**Cricetulus griseus I79_005283 Heat shock 70 kDa protein 13 [G3H4S3]**

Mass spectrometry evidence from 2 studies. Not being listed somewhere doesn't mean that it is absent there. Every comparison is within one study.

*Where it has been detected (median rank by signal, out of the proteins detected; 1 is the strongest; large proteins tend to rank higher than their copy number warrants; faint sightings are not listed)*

- CHO-K1 cells: no. 1900 of 5500 (1 study)
- CHO-K1GS cells: no. 3100 of 4700 (1 study)

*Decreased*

- stationary phase (168 h) vs exponential growth phase (96 h) [non-antibody-producing CHO-K1GS cells grown in shake-flask culture]: 3.7-fold (n=4)